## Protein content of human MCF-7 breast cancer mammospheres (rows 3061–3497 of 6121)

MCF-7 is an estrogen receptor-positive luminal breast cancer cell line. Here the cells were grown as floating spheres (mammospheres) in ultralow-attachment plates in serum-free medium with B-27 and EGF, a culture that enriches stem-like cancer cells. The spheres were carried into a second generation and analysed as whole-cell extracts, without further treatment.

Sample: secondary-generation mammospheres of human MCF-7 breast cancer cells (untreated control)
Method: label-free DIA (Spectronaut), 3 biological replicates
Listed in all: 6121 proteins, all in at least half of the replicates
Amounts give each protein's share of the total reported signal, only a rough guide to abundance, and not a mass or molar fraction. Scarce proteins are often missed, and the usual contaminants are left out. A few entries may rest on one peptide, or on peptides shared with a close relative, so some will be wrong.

Gene name,Protein name,Amount (ppm)
VASN,Vasorin,31
EVPL,Envoplakin,31
CNOT6,CCR4-NOT transcription complex subunit 6,31
SELENOW,Selenoprotein W,31
ZC3H11A,Zinc finger CCCH domain-containing protein 11A,31
SH3BGRL2,SH3 domain-binding glutamic acid-rich-like protein 2,31
OMA1,"Metalloendopeptidase OMA1, mitochondrial",31
ANKRD52,Serine/threonine-protein phosphatase 6 regulatory ankyrin repeat subunit C,31
SLC30A7,Zinc transporter 7,31
WDR7,WD repeat-containing protein 7,31
POGLUT3,Protein O-glucosyltransferase 3,31
YARS2,"Tyrosine--tRNA ligase, mitochondrial",31
FNBP4,Formin-binding protein 4,31
NRCAM,Neuronal cell adhesion molecule,31
DDX59,Probable ATP-dependent RNA helicase DDX59,31
STK11IP,Serine/threonine-protein kinase 11-interacting protein,31
BORCS7,BLOC-1-related complex subunit 7,31
EPS8L2,Epidermal growth factor receptor kinase substrate 8-like protein 2,31
PIK3R1,Phosphatidylinositol 3-kinase regulatory subunit alpha,31
TAMM41,"Phosphatidate cytidylyltransferase, mitochondrial",31
OSBPL9,Oxysterol-binding protein-related protein 9,31
PDXP,Chronophin,31
AP1G2,AP-1 complex subunit gamma-like 2,31
RPS6KB2,Ribosomal protein S6 kinase beta-2,31
LUC7L3,Luc7-like protein 3,31
SH3D19,SH3 domain-containing protein 19,31
FAM83B,Protein FAM83B,31
AFG2A,ATPase family gene 2 protein homolog A,31
CCND1,G1/S-specific cyclin-D1,31
MCEE,"Methylmalonyl-CoA epimerase, mitochondrial",31
BCL7C,B-cell CLL/lymphoma 7 protein family member C,31
TNPO1,Transportin-1,31
MTHFD2,"Bifunctional methylenetetrahydrofolate dehydrogenase/cyclohydrolase, mitochondrial",31
ARIH2,E3 ubiquitin-protein ligase ARIH2,31
CRELD1,Protein disulfide-isomerase,30
SFXN4,Sideroflexin-4,30
FAM241B,Protein FAM241B,30
DNAAF10,Dynein axonemal assembly factor 10,30
POLA1,DNA polymerase alpha catalytic subunit,30
WTAP,Pre-mRNA-splicing regulator WTAP,30
TSPAN6,Tetraspanin-6,30
EXOC7,Exocyst complex component 7,30
MRPL42,Large ribosomal subunit protein mL42,30
PRKCZ,Protein kinase C zeta type,30
TMLHE,"Trimethyllysine dioxygenase, mitochondrial",30
CHD3,Chromodomain-helicase-DNA-binding protein 3,30
ADAM17,Disintegrin and metalloproteinase domain-containing protein 17,30
EMC4,ER membrane protein complex subunit 4,30
PRPS2,Ribose-phosphate pyrophosphokinase 2,30
RRAGB,Ras-related GTP-binding protein B,30
NBEAL2,Neurobeachin-like protein 2,30
POLR1F,DNA-directed RNA polymerase I subunit RPA43,30
RRAS,Ras-related protein R-Ras,30
TMEM184A,Transmembrane protein 184A,30
NDUFA6,NADH dehydrogenase [ubiquinone] 1 alpha subcomplex subunit 6,30
PKN2,Serine/threonine-protein kinase N2,30
PIGG,"GPI ethanolamine phosphate transferase 2, catalytic subunit",30
RUFY2,RUN and FYVE domain-containing protein 2,30
RAB39B,Ras-related protein Rab-39B,30
POLR2G,DNA-directed RNA polymerase II subunit RPB7,30
ZNF598,E3 ubiquitin-protein ligase ZNF598,30
NCK1,SH2/SH3 adapter protein NCK1,30
MICALL2,MICAL-like protein 2,30
TRIM3,Tripartite motif-containing protein 3,30
EP400P1,Putative EP400-like protein,30
KCTD5,BTB/POZ domain-containing protein KCTD5,30
TRMT61A,tRNA (adenine(58)-N(1))-methyltransferase catalytic subunit TRMT61A,30
VMP1,Vacuole membrane protein 1,30
RTN4IP1,"NAD(P)H oxidoreductase RTN4IP1, mitochondrial",30
PICK1,PRKCA-binding protein,30
MED1,Mediator of RNA polymerase II transcription subunit 1,30
CDS1,Phosphatidate cytidylyltransferase 1,30
AP4S1,AP-4 complex subunit sigma-1,30
SUDS3,Sin3 histone deacetylase corepressor complex component SDS3,30
LANCL2,LanC-like protein 2,30
EMC8,ER membrane protein complex subunit 8,30
DSG2,Desmoglein-2,30
THTPA,Thiamine-triphosphatase,30
SZRD1,SUZ RNA-binding domain-containing,30
ANAPC10,Anaphase-promoting complex subunit 10,30
ARMH3,Armadillo-like helical domain-containing protein 3,30
RPS6,40S ribosomal protein S6,30
B3GALNT1,"UDP-GalNAc:beta-1,3-N-acetylgalactosaminyltransferase 1",30
PES1,Pescadillo homolog,30
NMI,N-myc-interactor,29
PFDN4,Prefoldin subunit 4,29
IRAK4,Interleukin-1 receptor-associated kinase 4,29
TERF2IP,Telomeric repeat-binding factor 2-interacting protein 1,29
LAD1,Ladinin-1,29
PDSS2,All trans-polyprenyl-diphosphate synthase PDSS2,29
ITGA3,Integrin alpha-3,29
PHYKPL,5-phosphohydroxy-L-lysine phospho-lyase,29
PNPLA8,Calcium-independent phospholipase A2-gamma,29
NSD2,Histone-lysine N-methyltransferase NSD2,29
NAA30,N-alpha-acetyltransferase 30,29
N4BP3,NEDD4-binding protein 3,29
MED29,Mediator of RNA polymerase II transcription subunit 29,29
PRKAB2,5'-AMP-activated protein kinase subunit beta-2,29
RELCH,RAB11-binding protein RELCH,29
ARHGEF11,Rho guanine nucleotide exchange factor 11,29
ZNF281,Zinc finger protein 281,29
MFSD5,Molybdate-anion transporter,29
ANKMY2,Ankyrin repeat and MYND domain-containing protein 2,29
DDA1,DET1- and DDB1-associated protein 1,29
GINS4,DNA replication complex GINS protein SLD5,29
ELF1,ETS-related transcription factor Elf-1,29
NSMCE3,Non-structural maintenance of chromosomes element 3 homolog,29
PUM1,Pumilio homolog 1,29
EIF2B2,Translation initiation factor eIF2B subunit beta,29
TAOK2,Serine/threonine-protein kinase TAO2,29
ADCK5,Uncharacterized aarF domain-containing protein kinase 5,29
SNRPD1,Small nuclear ribonucleoprotein Sm D1,29
COA7,Cytochrome c oxidase assembly factor 7,29
NSMCE2,E3 SUMO-protein ligase NSE2,29
PIP4K2A,Phosphatidylinositol 5-phosphate 4-kinase type-2 alpha,29
WDR36,WD repeat-containing protein 36,29
NR2F2,COUP transcription factor 2,29
GDAP2,Ganglioside-induced differentiation-associated protein 2,29
RELL1,RELT-like protein 1,29
SLC44A1,Choline transporter-like protein 1,29
BCKDHA,"2-oxoisovalerate dehydrogenase subunit alpha, mitochondrial",29
USP24,Ubiquitin carboxyl-terminal hydrolase 24,29
ACAD8,"Isobutyryl-CoA dehydrogenase, mitochondrial",29
TBCEL,Tubulin-specific chaperone cofactor E-like protein,29
APOL2,Apolipoprotein L2,29
LONP2,"Lon protease homolog 2, peroxisomal",29
CUEDC2,CUE domain-containing protein 2,29
NAV1,Neuron navigator 1,29
PMS2,Mismatch repair endonuclease PMS2,29
POLDIP3,Polymerase delta-interacting protein 3,29
TMEM115,Transmembrane protein 115,29
NFYB,Nuclear transcription factor Y subunit beta,28
GIT1,ARF GTPase-activating protein GIT1,28
PHLDA3,Pleckstrin homology-like domain family A member 3,28
VPS36,Vacuolar protein-sorting-associated protein 36,28
BCR,Breakpoint cluster region protein,28
RNF14,E3 ubiquitin-protein ligase RNF14,28
MED18,Mediator of RNA polymerase II transcription subunit 18,28
RNF181,E3 ubiquitin-protein ligase RNF181,28
DDX49,Probable ATP-dependent RNA helicase DDX49,28
CPSF7,Cleavage and polyadenylation specificity factor subunit 7,28
LENG1,Leukocyte receptor cluster member 1,28
OSBPL10,Oxysterol-binding protein-related protein 10,28
HCFC1,Host cell factor 1,28
CHMP2A,Charged multivesicular body protein 2a,28
SCCPDH,Saccharopine dehydrogenase-like oxidoreductase,28
MPHOSPH8,M-phase phosphoprotein 8,28
STXBP1,Syntaxin-binding protein 1,28
MTRES1,Mitochondrial transcription rescue factor 1,28
DIP2A,Disco-interacting protein 2 homolog A,28
NAA50,N-alpha-acetyltransferase 50,28
RSBN1,Lysine-specific demethylase 9,28
UBE2C,Ubiquitin-conjugating enzyme E2 C,28
WDR13,WD repeat-containing protein 13,28
SCAND1,SCAN domain-containing protein 1,28
RNF214,RING finger protein 214,28
DMAC2L,"ATP synthase subunit s, mitochondrial",28
GOLM1,Golgi membrane protein 1,28
ARPP19,cAMP-regulated phosphoprotein 19,28
KPNA1,Importin subunit alpha-5,28
SMIM7,Small integral membrane protein 7,28
TMEM201,Transmembrane protein 201,28
EAPP,E2F-associated phosphoprotein,28
STARD3NL,STARD3 N-terminal-like protein,28
ANAPC16,Anaphase-promoting complex subunit 16,28
FAM3A,Protein FAM3A,28
MB21D2,Nucleotidyltransferase MB21D2,28
DIS3L2,DIS3-like exonuclease 2,28
MED25,Mediator of RNA polymerase II transcription subunit 25,28
RPS15,40S ribosomal protein S15,28
AR,Androgen receptor,28
TMEM9B,Transmembrane protein 9B,28
TRIP4,Activating signal cointegrator 1,28
RGS10,Regulator of G-protein signaling 10,28
UGT2B17,UDP-glucuronosyltransferase 2B17,28
SLC27A1,Long-chain fatty acid transport protein 1,28
CLP1,Polyribonucleotide 5'-hydroxyl-kinase Clp1,28
NOC4L,Nucleolar complex protein 4 homolog,28
SPTSSB,Serine palmitoyltransferase small subunit B,28
SP3,Transcription factor Sp3,28
TSEN15,tRNA-splicing endonuclease subunit Sen15,28
MECP2,Methyl-CpG-binding protein 2,28
SNX18,Sorting nexin-18,27
STX3,Syntaxin-3,27
ORC4,Origin recognition complex subunit 4,27
SDF4,45 kDa calcium-binding protein,27
OBSCN,Obscurin,27
CASP9,Caspase-9,27
GTPBP6,Putative GTP-binding protein 6,27
USP31,Ubiquitin carboxyl-terminal hydrolase 31,27
TMEM50B,Transmembrane protein 50B,27
GALC,Galactocerebrosidase,27
ERI1,3'-5' exoribonuclease 1,27
TAPBPL,Tapasin-related protein,27
RNF185,E3 ubiquitin-protein ligase RNF185,27
APOE,Apolipoprotein E,27
LRBA,Lipopolysaccharide-responsive and beige-like anchor protein,27
IMPA2,Inositol monophosphatase 2,27
MED28,Mediator of RNA polymerase II transcription subunit 28,27
PHLDA2,Pleckstrin homology-like domain family A member 2,27
SHARPIN,Sharpin,27
FADD,FAS-associated death domain protein,27
PPP6R3,Serine/threonine-protein phosphatase 6 regulatory subunit 3,27
DNAJA4,DnaJ homolog subfamily A member 4,27
TMEM68,DGAT1/2-independent enzyme synthesizing storage lipids,27
RTL8C,Retrotransposon Gag-like protein 8C,27
DNAJC3,DnaJ homolog subfamily C member 3,27
MYO5C,Unconventional myosin-Vc,27
DDX55,ATP-dependent RNA helicase DDX55,27
BOLA3,BolA-like protein 3,27
CC2D1B,Coiled-coil and C2 domain-containing protein 1B,27
DENR,Density-regulated protein,27
RHOD,Rho-related GTP-binding protein RhoD,27
ITGB4,Integrin beta-4,27
ABT1,Activator of basal transcription 1,27
DPYSL2,Dihydropyrimidinase-related protein 2,27
IFI35,Interferon-induced 35 kDa protein,27
AFG2B,ATPase family gene 2 protein homolog B,27
GGT7,Glutathione hydrolase 7,27
TRIM26,Tripartite motif-containing protein 26,27
PCDH1,Protocadherin-1,27
KCTD15,BTB/POZ domain-containing protein KCTD15,27
MSRA,Mitochondrial peptide methionine sulfoxide reductase,27
SLC30A1,Proton-coupled zinc antiporter SLC30A1,27
CHM,Rab proteins geranylgeranyltransferase component A 1,27
DUSP12,Dual specificity protein phosphatase 12,27
UMAD1,UBAP1-MVB12-associated (UMA)-domain containing protein 1,27
CHST14,Carbohydrate sulfotransferase 14,27
ZNF24,Zinc finger protein 24,27
TMEM168,Transmembrane protein 168,27
PIGBOS1,Protein PIGBOS1,27
SCAF11,Protein SCAF11,27
UBE4B,Ubiquitin conjugation factor E4 B,27
SLC25A29,Mitochondrial basic amino acids transporter,27
WDR37,WD repeat-containing protein 37,27
DAG1,Dystroglycan 1,27
MUL1,Mitochondrial ubiquitin ligase activator of NFKB 1,27
TGS1,Trimethylguanosine synthase,27
SDHAF4,"Succinate dehydrogenase assembly factor 4, mitochondrial",27
LDLR,Low-density lipoprotein receptor,27
CCNT1,Cyclin-T1,27
CHMP6,Charged multivesicular body protein 6,27
PYGL,"Glycogen phosphorylase, liver form",27
SPTBN1,"Spectrin beta chain, non-erythrocytic 1",26
SMNDC1,Survival of motor neuron-related-splicing factor 30,26
PNO1,RNA-binding protein PNO1,26
CSNK1D,Casein kinase I isoform delta,26
RAB9A,Ras-related protein Rab-9A,26
TSC22D2,TSC22 domain family protein 2,26
LIMS1,LIM and senescent cell antigen-like-containing domain protein 1,26
NDFIP1,NEDD4 family-interacting protein 1,26
MINPP1,Multiple inositol polyphosphate phosphatase 1,26
PAFAH2,"Platelet-activating factor acetylhydrolase 2, cytoplasmic",26
EHD3,EH domain-containing protein 3,26
UBAC1,Ubiquitin-associated domain-containing protein 1,26
GLMP,Glycosylated lysosomal membrane protein,26
FBXO7,F-box only protein 7,26
UBAC2,Ubiquitin-associated domain-containing protein 2,26
TTC38,Tetratricopeptide repeat protein 38,26
SAPCD2,Suppressor APC domain-containing protein 2,26
NUCB1,Nucleobindin-1,26
NAT1,Arylamine N-acetyltransferase 1,26
CRADD,Death domain-containing protein CRADD,26
SNIP1,Smad nuclear-interacting protein 1,26
WDR47,WD repeat-containing protein 47,26
WIZ,Protein Wiz,26
RNF213,E3 ubiquitin-protein ligase RNF213,26
DCXR,L-xylulose reductase,26
DOHH,Deoxyhypusine hydroxylase,26
GTF2H2/GTF2H2C,General transcription factor IIH subunit 2,26
BIRC6,Dual E2 ubiquitin-conjugating enzyme/E3 ubiquitin-protein ligase BIRC6,26
SPC25,Kinetochore protein Spc25,26
DCK,Deoxycytidine kinase,26
CERS1,Ceramide synthase 1,26
DNAJC30,"DnaJ homolog subfamily C member 30, mitochondrial",26
MOB1B,MOB kinase activator 1B,26
SYNRG,Synergin gamma,26
GALK2,N-acetylgalactosamine kinase,26
RAB3GAP1,Rab3 GTPase-activating protein catalytic subunit,26
POMK,Protein O-mannose kinase,26
MKRN2,E3 ubiquitin-protein ligase makorin-2,26
MED10,Mediator of RNA polymerase II transcription subunit 10,26
ELP6,Elongator complex protein 6,26
MDC1,Mediator of DNA damage checkpoint protein 1,26
BAK1,Bcl-2 homologous antagonist/killer,26
PFKFB2,"6-phosphofructo-2-kinase/fructose-2,6-bisphosphatase 2",26
LRCH1,Leucine-rich repeat and calponin homology domain-containing protein 1,26
NECTIN4,Nectin-4,26
TRMT1,tRNA (guanine(26)-N(2))-dimethyltransferase,26
PIK3C2A,Phosphatidylinositol 4-phosphate 3-kinase C2 domain-containing subunit alpha,26
WDR83OS,PAT complex subunit Asterix,26
ROCK1,Rho-associated protein kinase 1,26
CD276,CD276 antigen,26
IFT81,Intraflagellar transport protein 81 homolog,26
RIF1,Telomere-associated protein RIF1,26
FAIM,Fas apoptotic inhibitory molecule 1,26
NOP9,Nucleolar protein 9,25
BAIAP2,Brain-specific angiogenesis inhibitor 1-associated protein 2,25
CRB3,Protein crumbs homolog 3,25
C7orf25,UPF0415 protein C7orf25,25
TMEM41A,Transmembrane protein 41A,25
DLGAP5,Disks large-associated protein 5,25
ZNF512,Zinc finger protein 512,25
TBC1D2,TBC1 domain family member 2A,25
NRGN,Neurogranin,25
LENG9,Leukocyte receptor cluster member 9,25
HERC1,Probable E3 ubiquitin-protein ligase HERC1,25
HMG20B,SWI/SNF-related matrix-associated actin-dependent regulator of chromatin subfamily E member 1-related,25
STEEP1,STING ER exit protein,25
KIFC1,Kinesin-like protein KIFC1,25
SLC17A5,Sialin,25
PSMG3,Proteasome assembly chaperone 3,25
NFKBIB,NF-kappa-B inhibitor beta,25
AUH,"Methylglutaconyl-CoA hydratase, mitochondrial",25
CRIPT,Cysteine-rich PDZ-binding protein,25
DNAH8,Dynein axonemal heavy chain 8,25
TTC4,Tetratricopeptide repeat protein 4,25
TRIM11,E3 ubiquitin-protein ligase TRIM11,25
AAR2,Protein AAR2 homolog,25
CTBS,Di-N-acetylchitobiase,25
SOWAHC,Ankyrin repeat domain-containing protein SOWAHC,25
COPS7A,COP9 signalosome complex subunit 7a,25
MED30,Mediator of RNA polymerase II transcription subunit 30,25
ADPGK,ADP-dependent glucokinase,25
DDX21,Nucleolar RNA helicase 2,25
MIGA2,Mitoguardin 2,25
YEATS4,YEATS domain-containing protein 4,25
CCNC,Cyclin-C,25
VPS8,Vacuolar protein sorting-associated protein 8 homolog,25
TGFBRAP1,Transforming growth factor-beta receptor-associated protein 1,25
DDX51,ATP-dependent RNA helicase DDX51,25
WDR54,WD repeat-containing protein 54,25
CXorf38,Uncharacterized protein CXorf38,25
CBLL1,E3 ubiquitin-protein ligase Hakai,25
PSEN1,Presenilin-1,25
KIF3A,Kinesin-like protein KIF3A,25
ANKLE2,Ankyrin repeat and LEM domain-containing protein 2,25
TVP23B,Golgi apparatus membrane protein TVP23 homolog B,25
KIAA0040,Uncharacterized protein KIAA0040,25
INTS7,Integrator complex subunit 7,25
DDRGK1,DDRGK domain-containing protein 1,25
ACOT2,"Acyl-coenzyme A thioesterase 2, mitochondrial",25
FBXW10,F-box/WD repeat-containing protein 10,25
BSDC1,BSD domain-containing protein 1,25
RINT1,RAD50-interacting protein 1,25
SYNE2,Nesprin-2,25
HUS1,Checkpoint protein HUS1,25
PHC2,Polyhomeotic-like protein 2,25
PITPNC1,Cytoplasmic phosphatidylinositol transfer protein 1,25
EARS2,"Nondiscriminating glutamyl-tRNA synthetase EARS2, mitochondrial",25
KAT8,Histone acetyltransferase KAT8,25
PAXIP1,PAX-interacting protein 1,25
QRSL1,"Glutamyl-tRNA(Gln) amidotransferase subunit A, mitochondrial",25
LRWD1,Leucine-rich repeat and WD repeat-containing protein 1,25
MT-ND5,NADH-ubiquinone oxidoreductase chain 5,25
NEMP1,Nuclear envelope integral membrane protein 1,25
KCT2,Keratinocyte-associated transmembrane protein 2,25
UXT,Protein UXT,25
ZFAND1,AN1-type zinc finger protein 1,25
FAM98C,Protein FAM98C,25
PHYH,"Phytanoyl-CoA dioxygenase, peroxisomal",25
YAF2,YY1-associated factor 2,25
CFL2,Cofilin-2,25
UTP20,Small subunit processome component 20 homolog,25
SCML2,Sex comb on midleg-like protein 2,25
C1orf122,Uncharacterized protein C1orf122,25
SFXN5,Sideroflexin-5,25
SBNO1,Protein strawberry notch homolog 1,24
ECE1,Endothelin-converting enzyme 1,24
SCAF4,SR-related and CTD-associated factor 4,24
THG1L,Probable tRNA(His) guanylyltransferase,24
ATG2B,Autophagy-related protein 2 homolog B,24
PPP1R11,E3 ubiquitin-protein ligase PPP1R11,24
SRC,Proto-oncogene tyrosine-protein kinase Src,24
TOR1B,Torsin-1B,24
MED9,Mediator of RNA polymerase II transcription subunit 9,24
ZNF664,Zinc finger protein 664,24
KIF13B,Kinesin-like protein KIF13B,24
SLC25A19,Mitochondrial thiamine pyrophosphate carrier,24
WRAP53,Telomerase Cajal body protein 1,24
GLMN,Glomulin,24
BCL2,Apoptosis regulator Bcl-2,24
APLP2,Amyloid beta precursor like protein 2,24
RBM19,Probable RNA-binding protein 19,24
INTS2,Integrator complex subunit 2,24
SRM,Spermidine synthase,24
CMTM4,CKLF-like MARVEL transmembrane domain-containing protein 4,24
ABHD17C,Alpha/beta hydrolase domain-containing protein 17C,24
EP300,Histone acetyltransferase p300,24
OPTN,Optineurin,24
STK3,Serine/threonine-protein kinase 3,24
ADARB1,Double-stranded RNA-specific editase 1,24
KIN,DNA/RNA-binding protein KIN17,24
NUB1,NEDD8 ultimate buster 1,24
SCAF1,"Splicing factor, arginine/serine-rich 19",24
HTT,Huntingtin,24
APOL4,Apolipoprotein L4,24
TECPR1,Tectonin beta-propeller repeat-containing protein 1,24
TPRN,Taperin,24
ZNF740,Zinc finger protein 740,24
CUTA,Protein CutA,24
MREG,Melanoregulin,24
NFXL1,NF-X1-type zinc finger protein NFXL1,24
TTC39C,Tetratricopeptide repeat protein 39C,24
ATL2,Atlastin-2,24
ZFYVE19,Abscission/NoCut checkpoint regulator,24
TONSL,Tonsoku-like protein,24
STBD1,Starch-binding domain-containing protein 1,24
NCAM2,Neural cell adhesion molecule 2,24
FITM2,Acyl-coenzyme A diphosphatase FITM2,24
POLA2,DNA polymerase alpha subunit B,24
RPL18A,Large ribosomal subunit protein eL20,24
SUZ12,Polycomb protein SUZ12,24
PFKFB4,"6-phosphofructo-2-kinase/fructose-2,6-bisphosphatase 4",24
METTL14,N(6)-adenosine-methyltransferase non-catalytic subunit METTL14,24
ZDHHC13,Palmitoyltransferase ZDHHC13,24
ATP2C1,Calcium-transporting ATPase type 2C member 1,24
MRPL39,Large ribosomal subunit protein mL39,24
PLEKHA1,Pleckstrin homology domain-containing family A member 1,24
MARVELD2,MARVEL domain-containing protein 2,24
CALCOCO2,Calcium-binding and coiled-coil domain-containing protein 2,24
SYNPO,Synaptopodin,24
ZBTB7A,Zinc finger and BTB domain-containing protein 7A,24
FASTKD2,"FAST kinase domain-containing protein 2, mitochondrial",24
C2CD2L,Phospholipid transfer protein C2CD2L,24
POLR3GL,DNA-directed RNA polymerase III subunit RPC7-like,24
FOXK2,Forkhead box protein K2,24
GALT,Galactose-1-phosphate uridylyltransferase,24
LHPP,Phospholysine phosphohistidine inorganic pyrophosphate phosphatase,24
SH3BP5,SH3 domain-binding protein 5,24
RXRA,Retinoic acid receptor RXR-alpha,24
LBR,Delta(14)-sterol reductase LBR,24
TOR3A,Torsin-3A,23
RNF167,E3 ubiquitin-protein ligase RNF167,23
POLR1B,DNA-directed RNA polymerase I subunit RPA2,23
C9orf40,Uncharacterized protein C9orf40,23
TRAFD1,TRAF-type zinc finger domain-containing protein 1,23